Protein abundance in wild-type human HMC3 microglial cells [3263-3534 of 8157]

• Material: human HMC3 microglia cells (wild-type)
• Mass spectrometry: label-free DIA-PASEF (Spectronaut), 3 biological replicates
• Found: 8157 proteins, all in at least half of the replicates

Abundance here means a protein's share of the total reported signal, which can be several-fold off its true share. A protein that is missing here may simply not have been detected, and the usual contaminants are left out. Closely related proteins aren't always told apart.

| Rank | Gene | Description | Amount (ppm) |
| --- | --- | --- | --- |
| 3263 | LPCAT1 | Lysophosphatidylcholine acyltransferase 1 | 46 |
| 3264 | JUP | Junction plakoglobin | 46 |
| 3265 | SYNPO | Synaptopodin | 45 |
| 3266 | TDRKH | Tudor and KH domain-containing protein | 45 |
| 3267 | ARMH3 | Armadillo-like helical domain-containing protein 3 | 45 |
| 3268 | PRORP | Mitochondrial ribonuclease P catalytic subunit | 45 |
| 3269 | METTL13 | eEF1A lysine and N-terminal methyltransferase | 45 |
| 3270 | MARK2 | Serine/threonine-protein kinase MARK2 | 45 |
| 3271 | PI4K2A | Phosphatidylinositol 4-kinase type 2-alpha | 45 |
| 3272 | ARSA | Arylsulfatase A | 45 |
| 3273 | PNPLA2 | Patatin-like phospholipase domain-containing protein 2 | 45 |
| 3274 | TCAF1 | TRPM8 channel-associated factor 1 | 45 |
| 3275 | MTR | Methionine synthase | 45 |
| 3276 | PNPO | Pyridoxine-5'-phosphate oxidase | 45 |
| 3277 | NCOR1 | Nuclear receptor corepressor 1 | 45 |
| 3278 | PHKB | Phosphorylase b kinase regulatory subunit beta | 45 |
| 3279 | EPPK1 | Epiplakin | 45 |
| 3280 | H1-2 | Histone H1.2 | 45 |
| 3281 | TCF20 | Transcription factor 20 | 45 |
| 3282 | PUS7 | Pseudouridylate synthase 7 homolog | 45 |
| 3283 | UBLCP1 | Ubiquitin-like domain-containing CTD phosphatase 1 | 45 |
| 3284 | ELP2 | Elongator complex protein 2 | 45 |
| 3285 | HAUS6 | HAUS augmin-like complex subunit 6 | 45 |
| 3286 | RAP2C | Ras-related protein Rap-2c | 45 |
| 3287 | TTC38 | Tetratricopeptide repeat protein 38 | 45 |
| 3288 | WAC | WW domain-containing adapter protein with coiled-coil | 45 |
| 3289 | HDAC6 | Protein deacetylase HDAC6 | 45 |
| 3290 | B7Z4Q0 | cDNA FLJ55728, highly similar to ADP-ribosylation factor GTPase-activating protein 3 | 45 |
| 3291 | CENPC | Centromere protein C | 45 |
| 3292 | WASF2 | Actin-binding protein WASF2 | 45 |
| 3293 | ARHGAP23 | Rho GTPase-activating protein 23 | 45 |
| 3294 | RAB22A | Ras-related protein Rab-22A | 45 |
| 3295 | EVI5 | Ecotropic viral integration site 5 protein homolog | 45 |
| 3296 | EPB41L1 | Band 4.1-like protein 1 | 45 |
| 3297 | UNC79 | Protein unc-79 homolog | 45 |
| 3298 | GOSR1 | Golgi SNAP receptor complex member 1 | 45 |
| 3299 | ARHGAP5 | Rho GTPase-activating protein 5 | 45 |
| 3300 | PRKCA | Protein kinase C alpha type | 45 |
| 3301 | TBCA | Tubulin-specific chaperone A | 45 |
| 3302 | VPS37A | Vacuolar protein sorting-associated protein 37A | 45 |
| 3303 | RTCA | RNA 3'-terminal phosphate cyclase | 45 |
| 3304 | TFB1M | Dimethyladenosine transferase 1, mitochondrial | 45 |
| 3305 | TIMM9 | Mitochondrial import inner membrane translocase subunit Tim9 | 45 |
| 3306 | EMC4 | ER membrane protein complex subunit 4 | 45 |
| 3307 | AIF1L | Allograft inflammatory factor 1-like | 45 |
| 3308 | APOBEC3F | DNA dC->dU-editing enzyme APOBEC-3F | 45 |
| 3309 | OSBPL10 | Oxysterol-binding protein-related protein 10 | 45 |
| 3310 | ARFGAP2 | ADP-ribosylation factor GTPase-activating protein 2 | 45 |
| 3311 | FBXO44 | F-box only protein 44 | 45 |
| 3312 | PTPRG | Receptor-type tyrosine-protein phosphatase gamma | 45 |
| 3313 | MPHOSPH6 | M-phase phosphoprotein 6 | 45 |
| 3314 | SLC25A17 | Peroxisomal membrane protein PMP34 | 45 |
| 3315 | RIPOR1 | Rho family-interacting cell polarization regulator 1 | 44 |
| 3316 | PHF23 | PHD finger protein 23 | 44 |
| 3317 | AKAP9 | A-kinase anchor protein 9 | 44 |
| 3318 | TJAP1 | Tight junction-associated protein 1 | 44 |
| 3319 | MLST8 | Target of rapamycin complex subunit LST8 | 44 |
| 3320 | PGM2L1 | Glucose 1,6-bisphosphate synthase | 44 |
| 3321 | STAU2 | Double-stranded RNA-binding protein Staufen homolog 2 | 44 |
| 3322 | PPAN | Suppressor of SWI4 1 homolog | 44 |
| 3323 | CDK12 | Cyclin-dependent kinase 12 | 44 |
| 3324 | PCID2 | PCI domain-containing protein 2 | 44 |
| 3325 | CIAO3 | Cytosolic iron-sulfur assembly component 3 | 44 |
| 3326 | PDGFRB | Platelet-derived growth factor receptor beta | 44 |
| 3327 | NOTCH2 | Neurogenic locus notch homolog protein 2 | 44 |
| 3328 | FAM3C | Protein FAM3C | 44 |
| 3329 | SEPTIN5 | Septin-5 | 44 |
| 3330 | TPP1 | Tripeptidyl-peptidase 1 | 44 |
| 3331 | ING5 | Inhibitor of growth protein 5 | 44 |
| 3332 | PKN1 | Serine/threonine-protein kinase N1 | 44 |
| 3333 | DOP1B | Protein DOP1B | 44 |
| 3334 | MAD2L1BP | MAD2L1-binding protein | 44 |
| 3335 | MGLL | Monoglyceride lipase | 44 |
| 3336 | NECTIN2 | Nectin-2 | 44 |
| 3337 | BCKDHA | 2-oxoisovalerate dehydrogenase subunit alpha, mitochondrial | 44 |
| 3338 | GGA3 | ADP-ribosylation factor-binding protein GGA3 | 44 |
| 3339 | QRSL1 | Glutamyl-tRNA(Gln) amidotransferase subunit A, mitochondrial | 44 |
| 3340 | HSPA4L | Heat shock 70 kDa protein 4L | 44 |
| 3341 | AKAP8L | A-kinase anchor protein 8-like | 44 |
| 3342 | TXNL4A | Thioredoxin-like protein 4A | 44 |
| 3343 | COBLL1 | Cordon-bleu protein-like 1 | 44 |
| 3344 | MAP2K1 | Dual specificity mitogen-activated protein kinase kinase 1 | 44 |
| 3345 | ZRANB2 | Zinc finger Ran-binding domain-containing protein 2 | 44 |
| 3346 | SCAF11 | Protein SCAF11 | 44 |
| 3347 | BICC1 | Protein bicaudal C homolog 1 | 44 |
| 3348 | PTRHD1 | Putative peptidyl-tRNA hydrolase PTRHD1 | 44 |
| 3349 | SMAD4 | Mothers against decapentaplegic homolog 4 | 44 |
| 3350 | ELP4 | Elongator complex protein 4 | 44 |
| 3351 | GOLGA7 | Golgin subfamily A member 7 | 44 |
| 3352 | HAGH | Hydroxyacylglutathione hydrolase, mitochondrial | 44 |
| 3353 | RIDA | 2-iminobutanoate/2-iminopropanoate deaminase | 44 |
| 3354 | CDC42BPA | Serine/threonine-protein kinase MRCK alpha | 43 |
| 3355 | RUNX2 | Runt-related transcription factor 2 | 43 |
| 3356 | UXS1 | UDP-glucuronic acid decarboxylase 1 | 43 |
| 3357 | CDCA5 | Sororin | 43 |
| 3358 | WDR44 | WD repeat-containing protein 44 | 43 |
| 3359 | NHERF2 | Na(+)/H(+) exchange regulatory cofactor NHE-RF2 | 43 |
| 3360 | MICU1 | Calcium uptake protein 1, mitochondrial | 43 |
| 3361 | TPD52 | Tumor protein D52 | 43 |
| 3362 | TMED4 | Transmembrane emp24 domain-containing protein 4 | 43 |
| 3363 | SACM1L | Phosphatidylinositol-3-phosphatase SAC1 | 43 |
| 3364 | SEC14L2 | SEC14-like protein 2 | 43 |
| 3365 | GSTCD | Glutathione S-transferase C-terminal domain-containing protein | 43 |
| 3366 | CCNDBP1 | Cyclin-D1-binding protein 1 | 43 |
| 3367 | CKS2 | Cyclin-dependent kinases regulatory subunit 2 | 43 |
| 3368 | TACC1 | Transforming acidic coiled-coil-containing protein 1 | 43 |
| 3369 | MAP4K5 | Mitogen-activated protein kinase kinase kinase kinase 5 | 43 |
| 3370 | RPIA | Ribose-5-phosphate isomerase | 43 |
| 3371 | PDZD8 | PDZ domain-containing protein 8 | 43 |
| 3372 | TAF8 | Transcription initiation factor TFIID subunit 8 | 43 |
| 3373 | CHMP3 | Charged multivesicular body protein 3 | 43 |
| 3374 | CERS2 | Ceramide synthase 2 | 43 |
| 3375 | RPUSD2 | Pseudouridylate synthase RPUSD2 | 43 |
| 3376 | BPTF | Nucleosome-remodeling factor subunit BPTF | 43 |
| 3377 | ABT1 | Activator of basal transcription 1 | 43 |
| 3378 | SMARCE1 | SWI/SNF-related matrix-associated actin-dependent regulator of chromatin subfamily E member 1 | 43 |
| 3379 | NME3 | Nucleoside diphosphate kinase 3 | 43 |
| 3380 | CAMSAP2 | Calmodulin-regulated spectrin-associated protein 2 | 43 |
| 3381 | MAGT1 | Dolichyl-diphosphooligosaccharide--protein glycosyltransferase subunit MAGT1 | 43 |
| 3382 | KDM2A | Lysine-specific demethylase 2A | 43 |
| 3383 | UBE2E1 | Ubiquitin-conjugating enzyme E2 E1 | 43 |
| 3384 | TOR1AIP2 | Torsin-1A-interacting protein 2 | 43 |
| 3385 | BUB1 | Mitotic checkpoint serine/threonine-protein kinase BUB1 | 43 |
| 3386 | GBP1 | Guanylate-binding protein 1 | 43 |
| 3387 | LRP1 | Prolow-density lipoprotein receptor-related protein 1 | 43 |
| 3388 | PPP6R2 | Serine/threonine-protein phosphatase 6 regulatory subunit 2 | 43 |
| 3389 | ADPGK | ADP-dependent glucokinase | 43 |
| 3390 | WDR91 | WD repeat-containing protein 91 | 43 |
| 3391 | HAUS2 | HAUS augmin-like complex subunit 2 | 43 |
| 3392 | UBE2R2 | Ubiquitin-conjugating enzyme E2 R2 | 43 |
| 3393 | STX3 | Syntaxin-3 | 43 |
| 3394 | TSPAN4 | Tetraspanin-4 | 43 |
| 3395 | NFKB1 | Nuclear factor NF-kappa-B p105 subunit | 43 |
| 3396 | MRRF | Ribosome-recycling factor, mitochondrial | 43 |
| 3397 | TMEM165 | Putative divalent cation/proton antiporter TMEM165 | 43 |
| 3398 | Q86U75 | Dihydropyrimidinase-like 2 | 43 |
| 3399 | GOLGB1 | Golgin B1 | 43 |
| 3400 | COMMD8 | COMM domain-containing protein 8 | 43 |
| 3401 | CEP55 | Centrosomal protein of 55 kDa | 43 |
| 3402 | CCDC6 | Coiled-coil domain-containing protein 6 | 43 |
| 3403 | HSPA14 | Heat shock 70 kDa protein 14 | 43 |
| 3404 | ZNHIT2 | Zinc finger HIT domain-containing protein 2 | 43 |
| 3405 | ITPRID2 | Protein ITPRID2 | 43 |
| 3406 | SELENOF | Selenoprotein F | 43 |
| 3407 | PEAK1 | Inactive tyrosine-protein kinase PEAK1 | 43 |
| 3408 | B4E2S3 | cDNA FLJ56561 | 43 |
| 3409 | FBXO38 | F-box only protein 38 | 43 |
| 3410 | DCAF1 | DDB1- and CUL4-associated factor 1 | 43 |
| 3411 | MRPL50 | Large ribosomal subunit protein mL50 | 43 |
| 3412 | STAT5B | Signal transducer and activator of transcription 5B | 43 |
| 3413 | ZNF593 | Zinc finger protein 593 | 42 |
| 3414 | STEEP1 | STING ER exit protein | 42 |
| 3415 | THAP12 | 52 kDa repressor of the inhibitor of the protein kinase | 42 |
| 3416 | SIN3B | Paired amphipathic helix protein Sin3b | 42 |
| 3417 | DOCK5 | Dedicator of cytokinesis protein 5 | 42 |
| 3418 | ACAP2 | Arf-GAP with coiled-coil, ANK repeat and PH domain-containing protein 2 | 42 |
| 3419 | HSF1 | Heat shock factor protein 1 | 42 |
| 3420 | GTPBP10 | GTP-binding protein 10 | 42 |
| 3421 | CNOT2 | CCR4-NOT transcription complex subunit 2 | 42 |
| 3422 | HERC5 | E3 ISG15--protein ligase HERC5 | 42 |
| 3423 | MRPL51 | Large ribosomal subunit protein mL51 | 42 |
| 3424 | INTS13 | Integrator complex subunit 13 | 42 |
| 3425 | FMNL3 | Formin-like protein 3 | 42 |
| 3426 | ALG1 | Chitobiosyldiphosphodolichol beta-mannosyltransferase | 42 |
| 3427 | BBS1 | BBSome complex member BBS1 | 42 |
| 3428 | LSM1 | U6 snRNA-associated Sm-like protein LSm1 | 42 |
| 3429 | DHTKD1 | 2-oxoadipate dehydrogenase complex component E1 | 42 |
| 3430 | LEMD3 | Inner nuclear membrane protein Man1 | 42 |
| 3431 | KTI12 | Protein KTI12 homolog | 42 |
| 3432 | MIEN1 | Migration and invasion enhancer 1 | 42 |
| 3433 | OSTC | Oligosaccharyltransferase complex subunit OSTC | 42 |
| 3434 | CENPU | Centromere protein U | 42 |
| 3435 | CLIP1 | CAP-Gly domain-containing linker protein 1 | 42 |
| 3436 | F8A1 | 40-kDa huntingtin-associated protein | 42 |
| 3437 | MAPK9 | Mitogen-activated protein kinase 9 | 42 |
| 3438 | GHITM | Growth hormone-inducible transmembrane protein | 42 |
| 3439 | CLEC16A | Protein CLEC16A | 42 |
| 3440 | CASP6 | Caspase-6 | 42 |
| 3441 | MAP3K7 | Mitogen-activated protein kinase kinase kinase 7 | 42 |
| 3442 | SNTB2 | Beta-2-syntrophin | 42 |
| 3443 | RELCH | RAB11 binding and LisH domain, coiled-coil and HEAT repeat containing | 42 |
| 3444 | SPNS1 | Protein spinster homolog 1 | 42 |
| 3445 | AFF4 | AF4/FMR2 family member 4 | 42 |
| 3446 | UBE2T | Ubiquitin-conjugating enzyme E2 T | 42 |
| 3447 | FASTKD1 | FAST kinase domain-containing protein 1, mitochondrial | 42 |
| 3448 | SRGAP2 | SLIT-ROBO Rho GTPase-activating protein 2 | 42 |
| 3449 | PI4KB | Phosphatidylinositol 4-kinase beta | 42 |
| 3450 | CD40 | Tumor necrosis factor receptor superfamily member 5 | 42 |
| 3451 | RASAL2 | Ras GTPase-activating protein nGAP | 42 |
| 3452 | MRPS18B | Small ribosomal subunit protein mS40 | 42 |
| 3453 | KIF20A | Kinesin-like protein KIF20A | 42 |
| 3454 | SEPTIN8 | Septin-8 | 42 |
| 3455 | CMC2 | COX assembly mitochondrial protein 2 homolog | 42 |
| 3456 | GTF2H3 | General transcription factor IIH subunit 3 | 42 |
| 3457 | CCDC137 | Coiled-coil domain-containing protein 137 | 42 |
| 3458 | CCDC43 | Coiled-coil domain-containing protein 43 | 42 |
| 3459 | NEO1 | Neogenin | 42 |
| 3460 | LSG1 | Large subunit GTPase 1 homolog | 42 |
| 3461 | SUGP1 | SURP and G-patch domain-containing protein 1 | 42 |
| 3462 | ANKLE2 | Ankyrin repeat and LEM domain-containing protein 2 | 42 |
| 3463 | HNF1B | Hepatocyte nuclear factor 1-beta | 42 |
| 3464 | GPATCH8 | G patch domain-containing protein 8 | 42 |
| 3465 | PARP2 | Poly [ADP-ribose] polymerase 2 | 42 |
| 3466 | STOM | Stomatin | 41 |
| 3467 | COPS7A | COP9 signalosome complex subunit 7a | 41 |
| 3468 | SH3PXD2B | SH3 and PX domain-containing protein 2B | 41 |
| 3469 | AKAP1 | A-kinase anchor protein 1, mitochondrial | 41 |
| 3470 | POFUT2 | GDP-fucose protein O-fucosyltransferase 2 | 41 |
| 3471 | PFKFB2 | 6-phosphofructo-2-kinase/fructose-2,6-bisphosphatase 2 | 41 |
| 3472 | H1-3 | Histone H1.3 | 41 |
| 3473 | GOPC | Golgi-associated PDZ and coiled-coil motif-containing protein | 41 |
| 3474 | ZC3H4 | Zinc finger CCCH domain-containing protein 4 | 41 |
| 3475 | ITGA5 | Integrin alpha-5 | 41 |
| 3476 | MVK | Mevalonate kinase | 41 |
| 3477 | EPN1 | Epsin-1 | 41 |
| 3478 | MSLN | Mesothelin | 41 |
| 3479 | ZNF318 | Zinc finger protein 318 | 41 |
| 3480 | AHDC1 | Transcription factor Gibbin | 41 |
| 3481 | PSMB10 | Proteasome subunit beta type-10 | 41 |
| 3482 | BRPF3 | Bromodomain and PHD finger-containing protein 3 | 41 |
| 3483 | VPS11 | Vacuolar protein sorting-associated protein 11 homolog | 41 |
| 3484 | CHMP1A | Charged multivesicular body protein 1a | 41 |
| 3485 | ATP2B4 | Plasma membrane calcium-transporting ATPase 4 | 41 |
| 3486 | NT5C | 5'(3')-deoxyribonucleotidase, cytosolic type | 41 |
| 3487 | AFAP1L1 | Actin filament-associated protein 1-like 1 | 41 |
| 3488 | NBN | Nibrin | 41 |
| 3489 | PPIL1 | Peptidyl-prolyl cis-trans isomerase-like 1 | 41 |
| 3490 | C2orf49 | Ashwin | 41 |
| 3491 | TMEM126A | Transmembrane protein 126A | 41 |
| 3492 | MRPL3 | Large ribosomal subunit protein uL3m | 41 |
| 3493 | MPP1 | 55 kDa erythrocyte membrane protein | 41 |
| 3494 | DNAJC17 | DnaJ homolog subfamily C member 17 | 41 |
| 3495 | CD276 | CD276 antigen | 41 |
| 3496 | ITGA6 | Integrin alpha-6 | 41 |
| 3497 | GMDS | GDP-mannose 4,6 dehydratase | 41 |
| 3498 | FAM91A1 | Protein FAM91A1 | 41 |
| 3499 | LMAN2L | VIP36-like protein | 41 |
| 3500 | ARNT | Aryl hydrocarbon receptor nuclear translocator | 41 |
| 3501 | SLAIN2 | SLAIN motif-containing protein 2 | 41 |
| 3502 | UPF2 | Regulator of nonsense transcripts 2 | 41 |
| 3503 | MYO5A | Unconventional myosin-Va | 41 |
| 3504 | DNMBP | Dynamin-binding protein | 41 |
| 3505 | CPTP | Ceramide-1-phosphate transfer protein | 41 |
| 3506 | NRK | Nik-related protein kinase | 41 |
| 3507 | TUFT1 | Tuftelin | 41 |
| 3508 | XRCC4 | DNA repair protein XRCC4 | 41 |
| 3509 | TBC1D10B | TBC1 domain family member 10B | 40 |
| 3510 | BNIP1 | Vesicle transport protein SEC20 | 40 |
| 3511 | AUP1 | Lipid droplet-regulating VLDL assembly factor AUP1 | 40 |
| 3512 | TRIM56 | E3 ubiquitin-protein ligase TRIM56 | 40 |
| 3513 | PCIF1 | mRNA (2'-O-methyladenosine-N(6)-)-methyltransferase | 40 |
| 3514 | BLM | RecQ-like DNA helicase BLM | 40 |
| 3515 | MED14 | Mediator of RNA polymerase II transcription subunit 14 | 40 |
| 3516 | ITGB3 | Integrin beta-3 | 40 |
| 3517 | NDUFS5 | NADH dehydrogenase [ubiquinone] iron-sulfur protein 5 | 40 |
| 3518 | SMARCD1 | SWI/SNF-related matrix-associated actin-dependent regulator of chromatin subfamily D member 1 | 40 |
| 3519 | CASP8 | Caspase 8 | 40 |
| 3520 | JAK1 | Tyrosine-protein kinase JAK1 | 40 |
| 3521 | SNIP1 | Smad nuclear-interacting protein 1 | 40 |
| 3522 | INTS11 | Integrator complex subunit 11 | 40 |
| 3523 | LARS2 | Leucine--tRNA ligase, mitochondrial | 40 |
| 3524 | NAGLU | Alpha-N-acetylglucosaminidase | 40 |
| 3525 | IRS2 | Insulin receptor substrate 2 | 40 |
| 3526 | GLT8D1 | Glycosyltransferase 8 domain-containing protein 1 | 40 |
| 3527 | O00228 | Phosphoglycerate mutase | 40 |
| 3528 | NUDT16 | U8 snoRNA-decapping enzyme | 40 |
| 3529 | OTULIN | Ubiquitin thioesterase otulin | 40 |
| 3530 | ERAL1 | GTPase Era, mitochondrial | 40 |
| 3531 | TKFC | Triokinase/FMN cyclase | 40 |
| 3532 | SCARB2 | Lysosome membrane protein 2 | 40 |
| 3533 | PDXP | Chronophin | 40 |
| 3534 | NSUN5 | 28S rRNA (cytosine-C(5))-methyltransferase | 40 |